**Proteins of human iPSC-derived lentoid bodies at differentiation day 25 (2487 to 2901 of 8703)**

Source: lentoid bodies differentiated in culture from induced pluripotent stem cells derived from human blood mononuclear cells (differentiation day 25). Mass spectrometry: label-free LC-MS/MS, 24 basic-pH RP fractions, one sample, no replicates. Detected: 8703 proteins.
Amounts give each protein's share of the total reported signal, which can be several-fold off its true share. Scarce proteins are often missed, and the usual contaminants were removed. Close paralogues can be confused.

| Symbol | Protein id | Amount (ppm) |
| --- | --- | --- |
| ABHD11 | Q8NFV4 | 49 |
| PPWD1 | Q96BP3 | 49 |
| MAP2K1 | Q02750 | 49 |
| EXOC5 | O00471 | 49 |
| GOLT1B | Q9Y3E0 | 49 |
| FLAD1 | Q8NFF5 | 49 |
| PYCARD | Q9ULZ3 | 49 |
| TNFRSF10B | O14763 | 49 |
| ASL | P04424 | 49 |
| CCDC88A | Q3V6T2 | 49 |
| PALS2 | Q9NZW5 | 49 |
| HEXIM1 | O94992 | 49 |
| LXN | Q9BS40 | 49 |
| PITHD1 | Q9GZP4 | 49 |
| GFM1 | Q96RP9 | 49 |
| CD2AP | Q9Y5K6 | 49 |
| ASCC2 | Q9H1I8 | 49 |
| CCDC80 | Q76M96 | 49 |
| FKBP5 | Q13451 | 49 |
| DDX47 | Q9H0S4 | 49 |
| LONP2 | Q86WA8 | 49 |
| BRD3 | Q15059 | 49 |
| UTP15 | Q8TED0 | 48 |
| GLMN | Q92990 | 48 |
| BCAR1 | P56945 | 48 |
| PPIL1 | Q9Y3C6 | 48 |
| VAMP3 | Q15836 | 48 |
| ZNF428 | Q96B54 | 48 |
| GM2A | P17900 | 48 |
| COG6 | Q9Y2V7 | 48 |
| GGA2 | Q9UJY4 | 48 |
| COG1 | Q8WTW3 | 48 |
| NECAP2 | Q9NVZ3 | 48 |
| SREK1 | Q8WXA9 | 48 |
| GRB2 | P62993 | 48 |
| CRNKL1 | Q9BZJ0 | 48 |
| GNE | Q9Y223 | 48 |
| IL6ST | P40189 | 48 |
| SF3B4 | Q15427 | 48 |
| TSC22D4 | Q9Y3Q8 | 48 |
| ARAP3 | Q8WWN8 | 48 |
| SCAMP3 | O14828 | 48 |
| AFG3L2 | Q9Y4W6 | 48 |
| GMFB | P60983 | 48 |
| GCC2 | Q8IWJ2 | 48 |
| TGFBR3 | Q03167 | 48 |
| CSTF2T | Q9H0L4 | 48 |
| PSMB8 | P28062 | 48 |
| IGF2 | P01344 | 48 |
| LRRC41 | Q15345 | 48 |
| NDRG4 | Q9ULP0 | 48 |
| NEK7 | Q8TDX7 | 48 |
| PHF6 | Q8IWS0 | 47 |
| XRCC1 | P18887 | 47 |
| POLDIP2 | Q9Y2S7 | 47 |
| GPSM1 | Q86YR5 | 47 |
| MAP7D1 | Q3KQU3 | 47 |
| SELENOH | Q8IZQ5 | 47 |
| FNBP1L | Q5T0N5 | 47 |
| ACOX3 | O15254 | 47 |
| INTS1 | Q8N201 | 47 |
| COX7A2 | P14406 | 47 |
| STAG2 | Q8N3U4 | 47 |
| L1CAM | P32004 | 47 |
| ADAMTS2 | O95450 | 47 |
| ATP6AP1 | Q15904 | 47 |
| EXOC1 | Q9NV70 | 47 |
| BMS1 | Q14692 | 47 |
| TAF15 | Q92804 | 47 |
| NAPG | Q99747 | 47 |
| TTF1 | Q15361 | 47 |
| EIF2AK4 | Q9P2K8 | 47 |
| PIGS | Q96S52 | 47 |
| ASS1 | P00966 | 47 |
| HSBP1 | O75506 | 47 |
| TBC1D5 | Q92609 | 47 |
| ADPRS | Q9NX46 | 47 |
| EIF1AX | P47813 | 47 |
| CNBP | P62633 | 47 |
| PTPN13 | Q12923 | 46 |
| DAB2 | P98082 | 46 |
| RBM27 | Q9P2N5 | 46 |
| RRM2 | P31350 | 46 |
| NOL6 | Q9H6R4 | 46 |
| HDDC2 | Q7Z4H3 | 46 |
| STAM | Q92783 | 46 |
| MPDU1 | O75352 | 46 |
| MAPK7 | Q13164 | 46 |
| NECTIN2 | Q92692 | 46 |
| ARID2 | Q68CP9 | 46 |
| EIF2B5 | Q13144 | 46 |
| NCK2 | O43639 | 46 |
| EBP | Q15125 | 46 |
| PRAF2 | O60831 | 46 |
| CHD9 | Q3L8U1 | 46 |
| CC2D1A | Q6P1N0 | 46 |
| M6PR | P20645 | 46 |
| AP3S1 | Q92572 | 46 |
| PPIL3 | Q9H2H8 | 46 |
| DDX27 | Q96GQ7 | 46 |
| MINPP1 | Q9UNW1 | 46 |
| HMGA2 | P52926 | 46 |
| PTPN9 | P43378 | 46 |
| YIF1B | Q5BJH7 | 46 |
| RBM15 | Q96T37 | 46 |
| ZC3HC1 | Q86WB0 | 46 |
| DDX3Y | O15523 | 46 |
| NUDT16L1 | Q9BRJ7 | 46 |
| TYMS | P04818 | 46 |
| NT5DC1 | Q5TFE4 | 46 |
| ELMO2 | Q96JJ3 | 45 |
| RBM26 | Q5T8P6 | 45 |
| GTF3C3 | Q9Y5Q9 | 45 |
| CHD1 | O14646 | 45 |
| KIF13B | Q9NQT8 | 45 |
| GTF2E1 | P29083 | 45 |
| ATRX | P46100 | 45 |
| GABPA | Q06546 | 45 |
| RAC3 | P60763 | 45 |
| ACTR10 | Q9NZ32 | 45 |
| UTP14A | Q9BVJ6 | 45 |
| SF3B6 | Q9Y3B4 | 45 |
| GSTM4 | Q03013 | 45 |
| MCMBP | Q9BTE3 | 45 |
| OSBPL8 | Q9BZF1 | 45 |
| MICAL1 | Q8TDZ2 | 45 |
| OBSL1 | O75147 | 45 |
| CDK16 | Q00536 | 45 |
| PPP1R12C | Q9BZL4 | 45 |
| DNAJC3 | Q13217 | 45 |
| CDC42BPA | Q5VT25 | 45 |
| LBR | Q14739 | 45 |
| STX12 | Q86Y82 | 45 |
| CISD1 | Q9NZ45 | 45 |
| LANCL2 | Q9NS86 | 45 |
| STAT5B | P51692 | 45 |
| DST | Q03001 | 45 |
| BICD2 | Q8TD16 | 45 |
| NELFB | Q8WX92 | 45 |
| ITPRID2 | P28290 | 45 |
| DDI2 | Q5TDH0 | 45 |
| SMARCD3 | Q6STE5 | 45 |
| STRBP | Q96SI9 | 45 |
| PPP2R5E | Q16537 | 45 |
| CNOT9 | Q92600 | 45 |
| DDX20 | Q9UHI6 | 45 |
| PWP2 | Q15269 | 45 |
| BCKDHA | P12694 | 45 |
| RBM34 | P42696 | 45 |
| CPNE8 | Q86YQ8 | 44 |
| PRKCI | P41743 | 44 |
| PTRHD1 | Q6GMV3 | 44 |
| THOC6 | Q86W42 | 44 |
| PYCR3 | Q53H96 | 44 |
| HAGH | Q16775 | 44 |
| RRM2B | Q7LG56 | 44 |
| RNF2 | Q99496 | 44 |
| RAB23 | Q9ULC3 | 44 |
| ELAC2 | Q9BQ52 | 44 |
| RAB8A | P61006 | 44 |
| MPHOSPH10 | O00566 | 44 |
| WLS | Q5T9L3 | 44 |
| MPZL1 | O95297 | 44 |
| NDUFS5 | O43920 | 44 |
| PTPN12 | Q05209 | 44 |
| MKI67 | P46013 | 44 |
| SOD2 | P04179 | 44 |
| DBT | P11182 | 44 |
| HPRT1 | P00492 | 44 |
| CRELD2 | Q6UXH1 | 44 |
| NAV1 | Q8NEY1 | 44 |
| DHX16 | O60231 | 44 |
| RBFOX2 | O43251 | 44 |
| OS9 | Q13438 | 44 |
| CILP | O75339 | 44 |
| LUC7L | Q9NQ29 | 44 |
| CIAO1 | O76071 | 44 |
| TRA2B | P62995 | 44 |
| YES1 | P07947 | 44 |
| PPP1R14B | Q96C90 | 44 |
| UBE4B | O95155 | 44 |
| EXOC8 | Q8IYI6 | 44 |
| PYM1 | Q9BRP8 | 44 |
| ARFGAP2 | Q8N6H7 | 44 |
| RBMS1 | P29558 | 44 |
| CTTNBP2NL | Q9P2B4 | 43 |
| LRRC32 | Q14392 | 43 |
| FIP1L1 | Q6UN15 | 43 |
| NT5C | Q8TCD5 | 43 |
| EIF4G3 | O43432 | 43 |
| GRIPAP1 | Q4V328 | 43 |
| LZTFL1 | Q9NQ48 | 43 |
| LRRFIP1 | Q32MZ4 | 43 |
| ASH2L | Q9UBL3 | 43 |
| SMG1 | Q96Q15 | 43 |
| CAPN5 | O15484 | 43 |
| ELP3 | Q9H9T3 | 43 |
| PRRC1 | Q96M27 | 43 |
| TTC1 | Q99614 | 43 |
| WIPF1 | O43516 | 43 |
| SLC16A3 | O15427 | 43 |
| SULF1 | Q8IWU6 | 43 |
| PPID | Q08752 | 43 |
| UBE4A | Q14139 | 43 |
| SEC23B | Q15437 | 43 |
| TUBGCP3 | Q96CW5 | 43 |
| GTF3C5 | Q9Y5Q8 | 43 |
| NOL4L | Q96MY1 | 43 |
| SCPEP1 | Q9HB40 | 43 |
| MYD88 | Q99836 | 43 |
| OGN | P20774 | 43 |
| FBXO7 | Q9Y3I1 | 43 |
| VPS18 | Q9P253 | 43 |
| MGMT | P16455 | 43 |
| PLXND1 | Q9Y4D7 | 43 |
| MSRB3 | Q8IXL7 | 43 |
| RALGAPB | Q86X10 | 43 |
| ATG3 | Q9NT62 | 43 |
| ZMYM4 | Q5VZL5 | 43 |
| SEL1L | Q9UBV2 | 43 |
| BYSL | Q13895 | 43 |
| EIPR1 | Q53HC9 | 42 |
| LRBA | P50851 | 42 |
| MTX2 | O75431 | 42 |
| GNG12 | Q9UBI6 | 42 |
| CDC42EP1 | Q00587 | 42 |
| EGFR | P00533 | 42 |
| SHTN1 | A0MZ66 | 42 |
| PIK3C2A | O00443 | 42 |
| KIFBP | Q96EK5 | 42 |
| COG7 | P83436 | 42 |
| GUCY1A1 | Q02108 | 42 |
| DNPH1 | O43598 | 42 |
| PTP4A2 | Q12974 | 42 |
| GUK1 | Q16774 | 42 |
| CWC15 | Q9P013 | 42 |
| RMDN3 | Q96TC7 | 42 |
| DCAF8 | Q5TAQ9 | 42 |
| PSME4 | Q14997 | 42 |
| TRAPPC3 | O43617 | 42 |
| METTL3 | Q86U44 | 42 |
| SMC5 | Q8IY18 | 42 |
| SPTLC2 | O15270 | 42 |
| EPS15 | P42566 | 42 |
| PPP4R3A | Q6IN85 | 42 |
| CHTOP | Q9Y3Y2 | 42 |
| MAN1B1 | Q9UKM7 | 42 |
| POLR1A | O95602 | 42 |
| LAMC3 | Q9Y6N6 | 42 |
| COPS7B | Q9H9Q2 | 42 |
| UBA5 | Q9GZZ9 | 42 |
| NELFA | Q9H3P2 | 42 |
| HSPA13 | P48723 | 42 |
| ANK2 | Q01484 | 42 |
| TACO1 | Q9BSH4 | 42 |
| RAB5C | P51148 | 42 |
| LIN28B | Q6ZN17 | 42 |
| CDK5 | Q00535 | 42 |
| WDR26 | Q9H7D7 | 42 |
| CLPX | O76031 | 42 |
| LIPA | P38571 | 41 |
| ARL2 | P36404 | 41 |
| ZC3H11A | O75152 | 41 |
| TIMM9 | Q9Y5J7 | 41 |
| UBE2L6 | O14933 | 41 |
| RNMT | O43148 | 41 |
| TMED4 | Q7Z7H5 | 41 |
| FMR1 | Q06787 | 41 |
| IER3IP1 | Q9Y5U9 | 41 |
| SH3PXD2A | Q5TCZ1 | 41 |
| SGPL1 | O95470 | 41 |
| PRAG1 | Q86YV5 | 41 |
| SRPK1 | Q96SB4 | 41 |
| ZNF532 | Q9HCE3 | 41 |
| ABCC4 | O15439 | 41 |
| NAA35 | Q5VZE5 | 41 |
| SLIT2 | O94813 | 41 |
| MTMR6 | Q9Y217 | 41 |
| PAG1 | Q9NWQ8 | 41 |
| WAPL | Q7Z5K2 | 41 |
| TMEM109 | Q9BVC6 | 41 |
| SCFD2 | Q8WU76 | 41 |
| TMED1 | Q13445 | 41 |
| TRIP13 | Q15645 | 41 |
| TANC1 | Q9C0D5 | 41 |
| STAM2 | O75886 | 41 |
| DPYSL4 | O14531 | 41 |
| SYAP1 | Q96A49 | 41 |
| ABCA1 | O95477 | 41 |
| ARHGEF11 | O15085 | 41 |
| DNAJC2 | Q99543 | 41 |
| TBL1XR1 | Q9BZK7 | 41 |
| DAPK3 | O43293 | 40 |
| ACTR1B | P42025 | 40 |
| TRNT1 | Q96Q11 | 40 |
| IAH1 | Q2TAA2 | 40 |
| ZNF462 | Q96JM2 | 40 |
| PLA2G15 | Q8NCC3 | 40 |
| CHD8 | Q9HCK8 | 40 |
| CDK2 | P24941 | 40 |
| CD59 | P13987 | 40 |
| QNG1 | Q5T6V5 | 40 |
| PAAF1 | Q9BRP4 | 40 |
| ZMYND8 | Q9ULU4 | 40 |
| ACOX1 | Q15067 | 40 |
| MEMO1 | Q9Y316 | 40 |
| CCDC50 | Q8IVM0 | 40 |
| DNAJC5 | Q9H3Z4 | 40 |
| TRIM16 | O95361 | 40 |
| EOGT | Q5NDL2 | 40 |
| RIPOR1 | Q6ZS17 | 40 |
| GLTP | Q9NZD2 | 40 |
| RILPL1 | Q5EBL4 | 40 |
| MRPS27 | Q92552 | 40 |
| PPP6C | O00743 | 40 |
| ECHDC1 | Q9NTX5 | 40 |
| CFL2 | Q9Y281 | 40 |
| NCSTN | Q92542 | 40 |
| CUX1 | P39880 | 40 |
| SNX17 | Q15036 | 40 |
| CYB5B | O43169 | 40 |
| SNRPC | P09234 | 40 |
| ARMC8 | Q8IUR7 | 40 |
| COL6A6 | A6NMZ7 | 40 |
| BABAM1 | Q9NWV8 | 40 |
| TFCP2 | Q12800 | 40 |
| PPIC | P45877 | 40 |
| SCYL2 | Q6P3W7 | 40 |
| UBXN4 | Q92575 | 40 |
| OGFR | Q9NZT2 | 40 |
| LMAN2L | Q9H0V9 | 40 |
| IWS1 | Q96ST2 | 40 |
| F11R | Q9Y624 | 40 |
| ZC3H7B | Q9UGR2 | 40 |
| EXOSC7 | Q15024 | 40 |
| CWC27 | Q6UX04 | 40 |
| FAP | Q12884 | 39 |
| NIFK | Q9BYG3 | 39 |
| ELP2 | Q6IA86 | 39 |
| SNX18 | Q96RF0 | 39 |
| RBX1 | P62877 | 39 |
| RABGEF1 | Q9UJ41 | 39 |
| LIMCH1 | Q9UPQ0 | 39 |
| DCTD | P32321 | 39 |
| ENOPH1 | Q9UHY7 | 39 |
| MED14 | O60244 | 39 |
| RABEP2 | Q9H5N1 | 39 |
| RPP30 | P78346 | 39 |
| RAD23A | P54725 | 39 |
| VWF | P04275 | 39 |
| AKAP8 | O43823 | 39 |
| ABAT | P80404 | 39 |
| DPP9 | Q86TI2 | 39 |
| NPEPL1 | Q8NDH3 | 39 |
| LZTS1 | Q9Y250 | 39 |
| MAN1A1 | P33908 | 39 |
| TRAPPC4 | Q9Y296 | 39 |
| ASPSCR1 | Q9BZE9 | 39 |
| SPTBN2 | O15020 | 39 |
| CRELD1 | Q96HD1 | 39 |
| RPL35 | P42766 | 39 |
| DDX41 | Q9UJV9 | 39 |
| MAPK14 | Q16539 | 39 |
| EIF2B2 | P49770 | 39 |
| HM13 | Q8TCT9 | 39 |
| USP48 | Q86UV5 | 39 |
| WDR11 | Q9BZH6 | 39 |
| GMPR2 | Q9P2T1 | 39 |
| TSNAX | Q99598 | 39 |
| TSFM | P43897 | 39 |
| THBS3 | P49746 | 39 |
| HSD17B2 | P37059 | 39 |
| PATL1 | Q86TB9 | 39 |
| IDH3B | O43837 | 39 |
| GGCT | O75223 | 39 |
| PDLIM2 | Q96JY6 | 39 |
| RELCH | Q9P260 | 39 |
| CCZ1/CCZ1B | P86791 | 39 |
| COL11A1 | P12107 | 38 |
| OSBPL9 | Q96SU4 | 38 |
| ARMCX1 | Q9P291 | 38 |
| NDUFA4 | O00483 | 38 |
| TBCC | Q15814 | 38 |
| CHD6 | Q8TD26 | 38 |
| ROBO2 | Q9HCK4 | 38 |
| RPS6KA1 | Q15418 | 38 |
| IMPA1 | P29218 | 38 |
| CYB5R1 | Q9UHQ9 | 38 |
| ANKS1A | Q92625 | 38 |
| ERLEC1 | Q96DZ1 | 38 |
| GBP4 | Q96PP9 | 38 |
| NUP35 | Q8NFH5 | 38 |
| EPHA4 | P54764 | 38 |
| TRIM27 | P14373 | 38 |
| NDUFB4 | O95168 | 38 |
| BUD31 | P41223 | 38 |
| RPAP3 | Q9H6T3 | 38 |
| FAM3C | Q92520 | 38 |
| RIMOC1 | A6NDU8 | 38 |
| MCCC2 | Q9HCC0 | 38 |
| ARMC6 | Q6NXE6 | 38 |
| STK26 | Q9P289 | 38 |
| SELENOF | O60613 | 38 |
| TIPRL | O75663 | 38 |
| PRKD2 | Q9BZL6 | 38 |
| TASOR | Q9UK61 | 38 |
| PPIP5K2 | O43314 | 38 |
| ADAMTS9 | Q9P2N4 | 38 |
| GIT1 | Q9Y2X7 | 38 |
| CLUH | O75153 | 38 |
| BRCC3 | P46736 | 38 |
| MFN2 | O95140 | 38 |
| MAD1L1 | Q9Y6D9 | 38 |
| PPP4R3B | Q5MIZ7 | 38 |
| MRPL39 | Q9NYK5 | 38 |